Title: FTN_1535 Short chain dehydrogenase, Francisella tularensis

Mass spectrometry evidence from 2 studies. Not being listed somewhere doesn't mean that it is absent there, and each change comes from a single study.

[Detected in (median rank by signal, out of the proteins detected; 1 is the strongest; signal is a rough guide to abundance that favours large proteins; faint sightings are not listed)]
- cultured cells  #440 of 1300 (1 study)

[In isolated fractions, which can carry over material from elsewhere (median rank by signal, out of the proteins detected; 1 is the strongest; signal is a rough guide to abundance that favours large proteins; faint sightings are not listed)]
- cultured cells, membranes  #280 of 1100 (1 study)

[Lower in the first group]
- lpxD1 null mutant vs wild type, both at 18 °C [membrane-enriched fraction of Francisella tularensis subsp. novicida U112 cultures]: 3.2× (n=3)
- lpxD1 null mutant vs wild type, both at 21 °C [membrane-enriched fraction of Francisella tularensis subsp. novicida U112 cultures]: 2× (n=3)